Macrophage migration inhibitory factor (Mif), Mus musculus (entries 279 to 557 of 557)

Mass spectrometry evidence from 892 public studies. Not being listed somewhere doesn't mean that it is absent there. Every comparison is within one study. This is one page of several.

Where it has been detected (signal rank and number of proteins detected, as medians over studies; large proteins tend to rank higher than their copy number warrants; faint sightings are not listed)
- induced regulatory T cells; no. 950 of 3800 (1 study)
- ileum (Mus musculus with Schistosoma mansoni); no. 510 of 1100 (1 study)
- visceral adipose tissue; no. 1200 of 6300 (2 studies, 680 to 1800)
- sublingual gland; no. 980 of 3900 (1 study)
- intestinal dendritic cells; no. 390 of 580 (1 study)
- synovial fluid; no. 730 of 2000 (1 study)
- Y1 cells; no. 980 of 3400 (1 study)
- pancreatic ductal adenocarcinoma xenograft (Homo sapiens with Mus musculus); no. 900 of 2800 (1 study)
- prefrontal cortex; no. 1300 of 5600 (4 studies, 800 to 3600)
- colon epithelial cells; no. 1100 of 3900 (2 studies, 470 to 1700)
- spinal cord neural stem cells; no. 1300 of 5400 (1 study)
- CLU177 cells; no. 1200 of 4100 (1 study)
- blood basophils; no. 1100 of 3700 (1 study)
- blood myeloid cells; no. 1500 of 6000 (1 study)
- adipose tissue; no. 1500 of 6500 (1 study)
- B cells; no. 1600 of 6800 (2 studies, 1500 to 1600)
- lung tumor-derived cells; no. 820 of 1800 (1 study)
- lens fiber cells; no. 930 of 2300 (1 study)
- glomerulus; no. 1400 of 5100 (4 studies, 120 to 3200)
- sperm; no. 1300 of 4200 (3 studies, 250 to 2400)
- muscle satellite cells; no. 1100 of 2700 (1 study)
- urine; no. 770 of 1300 (2 studies, 150 to 1400)
- tendon; no. 1200 of 3000 (2 studies, 1000 to 1300)
- type II pneumocytes; no. 870 of 1600 (1 study)
- naive CD8+ T cells; no. 1500 of 4700 (2 studies, 1100 to 1900)
- ear dermis; no. 1000 of 2000 (1 study)
- N9 microglia; no. 1800 of 6300 (1 study)
- alveolar macrophages; no. 1400 of 4000 (1 study)
- medial prefrontal cortex; no. 1100 of 2400 (1 study)
- alveolar type 2 cells; no. 1400 of 3700 (1 study)
- muscle-tendon junction; no. 1400 of 3400 (1 study)
- spinal cord stem cell cultures; no. 1800 of 4900 (1 study)
- Hoxb8-FL cells; no. 1300 of 2600 (1 study)
- colon (Mus musculus with Citrobacter rodentium); no. 1800 of 4700 (1 study)
- flexor digitorum brevis muscle; no. 1100 of 1700 (1 study)
- back skin dermis; no. 1300 of 1900 (1 study)
- MH22a cells; no. 2400 of 6300 (1 study)
- kidney glomerulus; no. 2800 of 8800 (1 study)
- forebrain; no. 2100 of 4700 (2 studies, 150 to 4000)
- hippocampal graft (Homo sapiens with Mus musculus); no. 2700 of 7600 (1 study)
- nucleus pulposus; no. 2100 of 4300 (1 study)
- kidney tubules; no. 2500 of 6100 (2 studies, 2300 to 2700)
- NSC-34 cells; no. 2700 of 6300 (1 study)
- podocytes; no. 3000 of 7400 (1 study)
- ML-1 cells; no. 3000 of 7000 (1 study)
- lung neutrophils; no. 2300 of 3800 (1 study)
- tenocytes; no. 3000 of 6200 (1 study)
- cortical astrocytes; no. 2400 of 3900 (2 studies, 720 to 4200)
- spleen B cells; no. 3100 of 5900 (2 studies, 1800 to 4500)
- bone marrow monocytes; no. 2700 of 4100 (1 study)
- liver sinusoidal endothelial cells; no. 3500 of 6500 (1 study)
- diaphragm; no. 3500 of 6100 (1 study)
- B16-F10 cells; no. 4600 of 7400 (1 study)

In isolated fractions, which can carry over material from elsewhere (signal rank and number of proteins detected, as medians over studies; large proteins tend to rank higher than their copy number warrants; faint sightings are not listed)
- cancer-associated fibroblasts, culture medium; no. 4 of 3400 (1 study)
- cortical neuron neurites, neurites; no. 9 of 4500 (1 study)
- cortical neuron soma, soma; no. 14 of 5800 (1 study)
- brain, peptide fraction (molecular weight cut-off filtrate); no. 9 of 630 (1 study)
- MIN6 cells, culture medium; no. 17 of 1100 (1 study)
- kidney, nuclear extract; no. 45 of 7200 (1 study)
- MC38 cells, culture medium; no. 26 of 1800 (1 study)
- embryonic fibroblasts, culture medium; no. 32 of 2300 (2 studies, 31 to 34)
- mesothelial cells, cytosol; no. 56 of 4200 (1 study)
- GT1-7 cells, mitochondria; no. 53 of 3400 (1 study)
- Neuro-2a cells, soluble fraction; no. 33 of 1300 (1 study)
- bone marrow neutrophils, neutrophil extracellular traps (Mus musculus with SFTS virus); no. 64 of 4200 (1 study)
- hepatic stellate cells, cytosol; no. 68 of 3100 (1 study)
- gonadal white adipocytes, culture medium; no. 100 of 6900 (1 study)
- liver, nuclear extract; no. 110 of 6500 (1 study)
- cortical neurons, axons; no. 47 of 1100 (1 study)
- small intestinal epithelial cells, cytosol; no. 100 of 4900 (1 study)
- cerebral cortex, cytosol; no. 160 of 8200 (1 study)
- GT1-7 cells, light organelle pellet; no. 100 of 3500 (1 study)
- RAW264.7 cells, extracellular vesicles; no. 58 of 930 (1 study)
- hippocampus, cytosol; no. 170 of 7800 (1 study)
- 9091 pancreatic cancer cells, culture medium; no. 100 of 2700 (1 study)
- bone marrow, cytoplasm; no. 170 of 7300 (1 study)
- embryonic stem cells, cytosol; no. 120 of 3300 (1 study)
- bone marrow neutrophils, neutrophil extracellular traps; no. 150 of 4600 (1 study)
- pancreatic cancer cells, culture medium; no. 120 of 2800 (1 study)
- cerebellar neurons, axons; no. 75 of 1100 (1 study)
- fibroblasts, culture medium; no. 100 of 1900 (2 studies, 40 to 160)
- 8661 pancreatic cancer cells, culture medium; no. 130 of 2600 (1 study)
- cytotoxic T cells, extracellular vesicles; no. 100 of 1500 (1 study)
- lung, nuclear extract; no. 240 of 7400 (1 study)
- hippocampus, soluble fraction; no. 110 of 1500 (1 study)
- liver, cytoplasm; no. 240 of 6600 (1 study)
- Melan-a cells, culture medium; no. 92 of 850 (1 study)
- brain endothelial cells, extracellular vesicles; no. 230 of 4900 (1 study)
- Tm1 cells, culture medium; no. 100 of 940 (1 study)
- RAW264.7 cells, exosomes; no. 94 of 790 (1 study)
- brain, myelin; no. 82 of 600 (4 studies, 58 to 160)
- cultured cancer cell lines, extracellular vesicles; no. 140 of 1400 (1 study)
- iKras PDAC cells, OOPS organic phase; no. 190 of 2600 (1 study)
- hippocampus, synaptosomes; no. 250 of 4000 (4 studies, 130 to 690)
- cerebral cortex, synaptosomes; no. 350 of 8100 (1 study)
- bone marrow-derived macrophages, culture medium; no. 150 of 1200 (1 study)
- skeletal muscle, soluble fraction; no. 230 of 3100 (1 study)
- C2C12 cells, cytoplasm; no. 360 of 6900 (1 study)
- E0771 LM2 cells, plasma membrane; no. 250 of 3300 (1 study)
- cortical neurons, membranes; no. 200 of 1900 (1 study)
- hepatocytes, culture medium; no. 200 of 1400 (1 study)
- synaptosomes; no. 320 of 3000 (1 study)
- striatum, synaptic membranes; no. 290 of 2400 (1 study)
- inferior colliculus, synaptosome-enriched P2 fraction; no. 400 of 4700 (1 study)
- B16-F10 cells, extracellular vesicles; no. 220 of 1300 (1 study)
- stem cells, chromatin; no. 420 of 4300 (1 study)
- K7M2 cells, extracellular vesicles; no. 170 of 700 (1 study)
- epiblast stem cells, chromatin; no. 420 of 4000 (1 study)
- striatum, extracellular vesicles; no. 190 of 790 (1 study)
- RAW264.7 cells, culture medium; no. 180 of 680 (1 study)
- reprogrammed hepatocytes, culture medium; no. 290 of 1700 (1 study)
- astrocytes, culture medium; no. 420 of 3400 (1 study)
- pancreatic cancer cell lines, culture medium; no. 190 of 650 (1 study)
- embryonic stem cells, nucleus; no. 560 of 5400 (2 studies, 150 to 970)
- MIN6 cells, extracellular vesicles; no. 250 of 1100 (1 study)
- striatum, crude synaptosomes; no. 220 of 830 (1 study)
- striatum, synaptosomes; no. 700 of 7800 (1 study)
- liver, membranes; no. 470 of 3500 (1 study)
- mesothelial cells, membranes; no. 610 of 6000 (1 study)
- M1 myeloid leukemia cells, cell surface; no. 240 of 800 (1 study)
- brain, mitochondria; no. 410 of 2400 (3 studies, 210 to 450)
- brain, membranes; no. 410 of 2400 (2 studies, 51 to 770)
- Engelbreth-Holm-Swarm sarcoma, extracellular matrix; no. 340 of 1600 (1 study)
- embryonic fibroblasts, cytoplasm; no. 380 of 2000 (1 study)
- bone marrow, membranes; no. 800 of 8500 (1 study)
- 4T1 cells, extracellular vesicles; no. 290 of 1100 (1 study)
- cortical cultures, culture medium (Mus musculus with Human alphaherpesvirus 1); no. 450 of 2600 (1 study)
- pancreas, soluble fraction; no. 570 of 4000 (1 study)
- bone marrow c-Kit+ cells, culture medium; no. 300 of 1000 (1 study)
- heart, mitochondria; no. 380 of 1700 (1 study)
- T-cell blasts, exosomes; no. 560 of 3500 (1 study)
- retina, membranes; no. 630 of 4200 (1 study)
- brain, extracellular vesicles; no. 370 of 1300 (3 studies, 76 to 530)
- retina photoreceptor segments, photoreceptor segments; no. 570 of 3000 (1 study)
- frontal cortex, synaptosomes; no. 610 of 3000 (1 study)
- cortical cultures, culture medium; no. 560 of 2500 (1 study)
- iKras PDAC cells, RNA-bound proteins (OOPS interface); no. 580 of 2600 (1 study)
- early differentiated embryonic stem cells, chromatin; no. 750 of 4200 (1 study)
- pluripotent stem cells, chromatin; no. 870 of 5600 (1 study)
- embryonic stem cells, nuclear extract; no. 640 of 2700 (1 study)
- liver, mitochondria; no. 650 of 2700 (1 study)
- brain endothelial cells, culture medium; no. 560 of 2000 (1 study)
- heart, membranes; no. 780 of 3800 (2 studies, 700 to 860)
- primary hepatocytes, culture medium; no. 680 of 2900 (1 study)
- cerebral cortex, synaptoneurosomes; no. 1000 of 5500 (2 studies, 610 to 1400)
- hippocampus, P2 membrane fraction; no. 730 of 2900 (1 study)
- brain, synaptoneurosomes; no. 940 of 4300 (1 study)
- T-cell blasts, T-cell immunological synaptosomes; no. 860 of 3300 (1 study)
- retina outer nuclear layer, outer nuclear layer; no. 840 of 3200 (1 study)
- intestinal organoids, mitochondria; no. 800 of 2700 (1 study)
- RAW264.7 cells, phagosomes; no. 830 of 2800 (1 study)
- primary myoblasts, cytoplasm; no. 990 of 3800 (1 study)
- embryonic stem cells, chromatin; no. 960 of 3500 (3 studies, 590 to 990)
- spinal cord, insoluble fraction; no. 1000 of 3800 (1 study)
- MH-S cells, extracellular vesicles; no. 1100 of 4300 (1 study)
- brain microvessels, microvascular fragments; no. 1700 of 9100 (1 study)
- embryonic fibroblasts, membranes; no. 1100 of 3700 (1 study)
- small intestinal epithelial cells, membranes; no. 1700 of 6400 (1 study)

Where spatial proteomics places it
- cytosol; E14TG2a cells, RAW264.7 cells

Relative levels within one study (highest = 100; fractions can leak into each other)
- metaphase II oocytes 100, 2-cell embryo 96, 8-cell embryo 93, 1-cell embryo 83, down to blastocyst 17
- kidney 100, spleen 69, thymus 68, lung 20
- MII oocytes 100, late 2-cell embryo 99, 4-cell embryo 87, late 1-cell embryo 80, down to blastocyst 42
- BV-2 cells 100, microglia 16, cultured microglia 11
- heart 100, skeletal muscle 88, brain 74, kidney 62, down to small intestine 7
- dorsal spinal cord 100, dorsal root ganglion 59, sciatic nerve 46, paw skin 34
- fractions of neural stem cells: cytosol 100, whole 56, nucleus 5

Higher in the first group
- Lactobacillus reuteri lysate vs untreated, day 8 of differentiation [3T3-L1 adipocytes differentiated in culture]: 2× (n=4)
- LPS + IL-4 stimulation vs naive [primary B cells from mouse lymph nodes, activated in culture]: 1.6× (n=3)
- activated vs naive [primary B cells from mouse lymph nodes]: 7.5× (n=3)
- LPS and IL-4 (24 h) vs naive [CD19+ B cells sorted from lymph nodes of adult C57BL/6 mice]: 2.2× (n=3)
- TLR9 ligand added vs none, in wild-type B cells stimulated with anti-IgM and anti-CD40 [splenic CD23+ B cells from mice, purified and stimulated in vitro]: 1.7× (n=4)
- TLR9 ligand added vs none, in Rock1 knockout B cells stimulated with anti-IgM and anti-CD40 [splenic CD23+ B cells from mice, purified and stimulated in vitro]: 1.8× (n=4)
- anti-CD40 (40 h) vs naive [B cells purified from lymph nodes of adult C57BL/6 mice]: 3.6× (n=3)
- anti-CD40 + IL-4 (40 h) vs naive [B cells purified from lymph nodes of adult C57BL/6 mice]: 4.6× (n=3)
- anti-IgM (40 h) vs naive [B cells purified from lymph nodes of adult C57BL/6 mice]: 8.6× (n=3)
- anti-IgM + anti-CD40 (40 h) vs naive [B cells purified from lymph nodes of adult C57BL/6 mice]: 16× (n=3); this study has 2 more such comparisons
- Candida albicans infection vs naive, in wild-type mice [blood plasma of C57BL/6J wild-type mice]: 5.8× (n=6)
- yeast infection (72 h) vs naive, in wild-type mice [blood plasma of 8-week-old C57BL/6J wild-type mice]: 5.8× (n=6)
- leukemia with homozygous mutant IL7R vs control pro/pre-B cells [sorted CD45-intermediate B220-intermediate IgM-negative pro- and pre-B cell precursors from bone marrow of mice]: 1.5× (n=3)
- high-fat diet vs normal chow diet [interscapular brown adipose tissue of mice]: 1.5× (n=4)
- insulin (10 nM, 6 h) vs untreated [conditioned serum-free medium of differentiated C2C12 myotubes]: 1.6× (n=5)
- day 3 vs day 0 of reprogramming, CYLD-deficient [mouse embryonic fibroblasts and early iPSC colonies during reprogramming with Yamanaka factors]: 4.2× (n=3)
- Dmxl1 and Dmxl2 double knockout vs control sgRNA [conditioned Opti-MEM medium (secretome) of doxycycline-induced Cas9 mouse embryonic fibroblasts]: 2.3× (n=5)
- wild-type LSD1 rescue vs Lsd1 knockout [mouse CCE embryonic stem cells]: 1.6× (n=4)
- catalytic-mutant LSD1 (A540E/K662A) rescue vs Lsd1 knockout [mouse CCE embryonic stem cells]: 1.6× (n=4)
- Bud23 knockout (Mck-Cre) vs Cre-negative littermate control [hearts of 26-day-old Bud23 fl/fl mice]: 2.1× (n=3)
- Ssbp1 knockout vs control [ultrapure mitochondria isolated from hearts of 17-week-old mice]: 3.1× (n=5)
- Polrmt knockout vs control [Percoll-purified mitochondria from hearts of mice]: 3.8× (n=9)
- Tfam knockout vs control [Percoll-purified mitochondria from hearts of mice]: 6.1× (n=2)
- Lrpprc knockout vs control at 7 weeks of age [Percoll-purified mitochondria from hearts of mice]: 2.5× (n=4)
- Pam3CSK4 (100 ng/mL, 6 h) vs untreated [immortalized bone-marrow-derived macrophages from mice]: 4.6× (n=3)
- transfected Kdo2-lipid A (1 ng/mL, 24 h) vs untreated [immortalized bone-marrow-derived macrophages from mice]: 3.5× (n=3)
- Pam3CSK4 priming then transfected Kdo2-lipid A vs untreated [immortalized bone-marrow-derived macrophages from mice]: 3.4× (n=3)
- Pam3CSK4 priming then transfected lipid IVa vs untreated [immortalized bone-marrow-derived macrophages from mice]: 3.2× (n=3)
- Coxiella burnetii infection vs uninfected [extracellular vesicles from J774 mouse macrophage cultures]: 1.6×
- 4 weeks vs 1 week of age [kidney of C57BL/6J mice]: 2.1× (n=10)
- ethanol vs untreated, in Bbs4 knockout cells [mouse kidney medullary (KM) cells]: 1.6× (n=3)
- Slc33a1 knockout with empty vector vs Slc33a1 cDNA add-back [Slc33a1 knockout KPK mouse lung cancer cells]: 1.5× (n=3)
- postnatal day 1 vs embryonic day 15.5, wild type [whole lenses of postnatal day 1 C57BL/6J mice vs whole lenses of embryonic day 15.5 C57BL/6J mice]: 1.6× (n=3)
- NPLC0393 vs no NPLC0393, both with CCl4 [liver of male C57BL/6 mice]: 2.1× (n=3)
- MYC-driven hepatocellular carcinoma (MYC on) vs normal liver (MYC off) [liver of LAP-tTA/tetO-MYC mice]: 6.3× (n=9)
- hepatocyte-specific Atg7 knockout vs control [cytoplasmic fraction of livers from 3-month-old C57BL/6 mice]: 1.6×
- day 21 vs day 7 of osteogenic differentiation [matrix vesicles isolated from extracellular matrix of MC3T3-E1 mouse osteoblast cultures]: 2.5× (n=3)
- APP NL-G-F knock-in vs wild type, 12 months old [CD11b-positive microglia isolated from cerebrum of mice]: 2.6× (n=3)
- 24 h activation with anti-CD3/CD28 vs resting, young mice [naive CD4+ T cells purified from spleens of mice]: 2.5× (n=3)
- valinomycin vs vehicle [mouse NIH-3T3 fibroblasts]: 1.9× (n=3)
- beta-cell Vps41 knockout vs floxed control [pancreatic islets of female mice]: 1.9× (n=3)
- rod-specific Vhl knockout vs control [outer nuclear layer of retinas from 2.5-month-old mice]: 1.8× (n=6)
- chronic hypoxia vs standard chow diet (normoxia) [right ventricle of adult mice]: 2× (n=4)
- smooth muscle-specific LRP1 knockout vs wild type [superior mesenteric artery of 14-week-old mice]: quantified only in LRP1 knockout (n=4)
- NHWD870 (4 mg/kg, 3 weeks) vs untreated [testis of six-week-old male C57 mice]: 1.5× (n=3)

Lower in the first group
- smooth muscle Srf knockout vs Cre-negative control [whole aorta of Srf-floxed mice treated with tamoxifen]: 2.5× (n=6)
- blastocyst vs full-grown oocyte [blastocysts from C57BL/6J female x PWK/PhJ male mice, cultured in vitro from 8-cell embryos vs full-grown oocytes of C57BL/6J female mice]: 4.6× (n=2)
- mTOR inhibitor (5 days) vs normal E4.5 [single pre-implantation mouse embryos]: 1.7× (n=4)
- Compound 27 Elovl1 inhibitor (7 days) vs vehicle [membrane fraction of bone marrow cells from INR leukemic mice co-cultured with bone marrow endothelial cells]: 2.8× (n=3)
- Fa2h knockout vs wild type, at 13 months of age [myelin purified from brains of mice]: 2× (n=3)
- Zbed6 knockout vs wild type [C2C12 mouse myoblast cells]: 1.6×
- CD3/CD28 activation for 24 h vs non-stimulated, empty vector [primary CD4+ T cells from mice transduced with an empty vector]: 1.6× (n=4)
- wild-type C. rodentium-attached cells (6 dpi) vs uninfected [EpCAM+ colonic epithelial cells sorted from distal colon of C57BL/6 mice]: 1.6× (n=3)
- CRM12 C. rodentium-attached cells (6 dpi) vs uninfected [EpCAM+ colonic epithelial cells sorted from distal colon of C57BL/6 mice]: 1.9× (n=3)
- C. rodentium-attached vs non-attached cells, CRM12 infection at 6 dpi [EpCAM+ colonic epithelial cells sorted from distal colon of C57BL/6 mice]: 1.9× (n=3)
- ZNG1 mutant vs wild type, both with Beng50 [cultured mouse cells with mutant ZNG1 vs cultured mouse cells with wild-type ZNG1]: 3× (n=4)
- CYLD-deficient vs wild-type, day 3 of reprogramming [mouse embryonic fibroblasts and early iPSC colonies during reprogramming with Yamanaka factors]: 2.7× (n=3)
- CYLD-deficient vs wild-type, day 4 of reprogramming [mouse embryonic fibroblasts and early iPSC colonies during reprogramming with Yamanaka factors]: 3.7× (n=3)
- 2i + LIF medium vs serum + LIF medium [46C mouse embryonic stem cells]: 1.5× (n=2)
- Lsd1 knockout vs wild type [mouse CCE embryonic stem cells]: 1.5× (n=4)
- 4 weeks high-fat diet then 4 weeks chow vs 8 weeks regular chow [epididymal visceral white adipose tissue of mice]: 1.8× (n=5)
- Elp3 knockout vs control, both with 50 nM rapamycin [mouse EPP2 pancreatic cancer cells with doxycycline-induced Cas9]: 1.5× (n=5)
- Rbm20-R636Q homozygous (DCM) vs wild type, both given PBS [hearts of mice]: 1.4× (n=4)
- day 4 neutrophils vs day 0 progenitors, control cells [neutrophils differentiated from mouse Hoxb8 cells for 4 days vs mouse Hoxb8 cell-derived progenitors, before differentiation]: 3.1× (n=3)
- wild-type Citrobacter rodentium infection vs uninfected [intestinal epithelial cells isolated from the colon of mice]: 1.3× (n=2)
- hymeglusin vs untreated control [mouse small intestinal organoids grown in culture]: 2.3× (n=3)
- unilateral ureteral obstruction vs sham operation [kidney of adult mice]: 1.9× (n=5)
- liver-specific Uox knockout vs control [kidney of mice with hepatocyte-specific Uox deletion and control mice]: 1.5× (n=6)
- postnatal day 30 vs postnatal day 1, wild type [whole lenses of postnatal day 30 C57BL/6J mice vs whole lenses of postnatal day 1 C57BL/6J mice]: 1.3× (n=3)
- Slc6a6 (TauT) knockout vs wild type [Lin-negative leukemia stem cells sorted from spleens of leukemic mice]: 1.6× (n=5)
- SEKI melanoma xenograft cachexia vs tumour-free controls, females [liver of BALB/c nude mice]: 1.3× (n=2)
- SEKI melanoma xenograft cachexia vs tumour-free controls, males [liver of BALB/c nude mice]: 1.5× (n=2)
- CCl4 vs olive oil control [liver of male C57BL/6 mice]: 2.7× (n=3)
- p62 S351A knock-in vs p62 wild type, both with hepatocyte Atg7 knockout [cytoplasmic fraction of livers from 3-month-old C57BL/6 mice]: 1.7×
- p62 T352A knock-in vs p62 wild type, both with hepatocyte Atg7 knockout [cytoplasmic fraction of livers from 3-month-old C57BL/6 mice]: 1.9×
- high-fat diet vs low-fat diet [liver of mice]: 1.8× (n=5)
- 32 °C vs 37 °C, both in 350 mOsm/l medium [quiescent primary lung fibroblasts from mice, grown to confluence in culture]: 1.3× (n=2)
- osmotic stress (sucrose 450 mosm/L, 24 h) vs control medium, both Bpgm knockdown [mouse embryonic fibroblast (MEF) cells]: 1.8× (n=5)
- ERK inhibitor (24 h) vs DMSO [primary myoblasts isolated from mouse gastrocnemius muscle and expanded in culture]: 1.9× (n=3)
- early diplotene vs late pachytene spermatocytes [sorted male germ cells from mouse testis]: 2.3× (n=3)
- fluvastatin pre-treatment vs none, both LPS + IL-4 in normal medium [splenic B cells from adult C57BL/6J mice]: 2.1× (n=4)
- fluvastatin pre-treatment vs none, both LPS + IL-4 in cholesterol-free medium [splenic B cells from adult C57BL/6J mice]: 1.8× (n=4)
- cholesterol-free vs normal medium, both LPS + IL-4 [splenic B cells from adult C57BL/6J mice]: 1.7× (n=4)
- glutamatergic neuron-specific Fbxo7 knockout vs wild type [synaptic membrane fraction from striatum of mice]: 1.6× (n=3)
- high-fat diet vs control diet [subcutaneous white adipose tissue of adult male C57BL/6 mice]: 1.6× (n=6)
- exercise training vs sedentary [triceps muscle of mice]: 1.5× (n=5)

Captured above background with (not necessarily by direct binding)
- DPPA3-FLAG anti-FLAG pull-down vs control IgG [anti-FLAG pull-downs from formaldehyde-crosslinked doxycycline-inducible Dppa3-FLAG mouse embryonic stem cells]: 3.8× (n=3)
- BirA*-PDLIM5 proximity labelling vs BirA* control [streptavidin pull-downs of biotinylated proteins from mouse im-PSC-C2 pancreatic fibroblasts]: 4.3× (n=3)
- BirA*-PINCH proximity labelling vs BirA* control [streptavidin pull-downs of biotinylated proteins from mouse im-PSC-C2 pancreatic fibroblasts]: 2.5× (n=3)
- APEX2-CCNF biotinylation with biotin-phenol vs without biotin-phenol [streptavidin pull-downs from mouse N2a cells stably expressing myc-APEX2-CCNF]: 6.1× (n=3)

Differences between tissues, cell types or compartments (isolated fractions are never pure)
- MoVes vs small EVs [extracellular vesicles from mouse 4T1 breast cancer cells]: 1.6× lower (n=3)
- MoVes vs large EVs [extracellular vesicles from mouse 4T1 breast cancer cells]: 2.2× lower (n=3)
- brain capillary fraction vs whole brain lysate [Mus musculus]: 8× lower (n=4)
- isolated brain endothelial cells vs full brain tissue [Mus musculus]: 4.2× lower (n=4)
- dorsal spinal cord vs dorsal root ganglia [Mus musculus]: 1.7× higher (n=6)
- kidney vs liver, ZT4 [Mus musculus nuclear extract]: 1.7× higher (n=3)
- kidney vs liver, ZT7 [Mus musculus nuclear extract]: 1.7× higher (n=3)
- left atrium vs left ventricle [heart tissue of mice]: 2.1× lower (n=3)
- lung vs kidney [Mus musculus]: 5.7× lower (n=3)
- lung vs liver [Mus musculus membranes]: quantified only in Liver untreated (n=3)
- lung vs liver, ZT7 [Mus musculus nuclear extract]: 1.7× lower (n=3)
- lung vs liver, ZT10 [Mus musculus nuclear extract]: 4× lower (n=3)
- nucleus vs whole cell input [mouse neural stem cells]: 12× lower (n=4)
- nucleus vs cytosol [mouse neural stem cells]: 21× lower (n=4)
- preCFU-E vs preMegE, both wild type [Mus musculus]: 1.6× lower (n=3)
- outer nuclear layer vs photoreceptor segments, in control mice [Mus musculus]: 1.8× lower (n=6)
- epithelial cell-enriched fraction vs whole jejunum tissue [Mus musculus]: 2.5× lower (n=9)
- TIS vs parental cell lysate [Mus musculus T-cell blasts]: 2× lower (n=3)

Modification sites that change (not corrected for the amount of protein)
- S14 phosphorylation (P34884): chronic insulin vs untreated, both insulin-stimulated [mouse 3T3-L1 adipocytes differentiated in culture]: 2.3× higher (n=4)
- S14 phosphorylation (P34884): 32 °C vs 37 °C, both in 350 mOsm/l medium [quiescent primary lung fibroblasts from mice, grown to confluence in culture]: 1.6× lower (n=2)
- S85 phosphorylation (P34884): 32 °C vs 37 °C, both in 350 mOsm/l medium [quiescent primary lung fibroblasts from mice, grown to confluence in culture]: 1.4× lower (n=2)
- S91 phosphorylation (P34884): chronic insulin vs untreated, both insulin-stimulated [mouse 3T3-L1 adipocytes differentiated in culture]: 1.9× higher (n=4)
- S91 phosphorylation (P34884): 32 °C vs 37 °C, both in 350 mOsm/l medium [quiescent primary lung fibroblasts from mice, grown to confluence in culture]: 1.4× lower (n=2)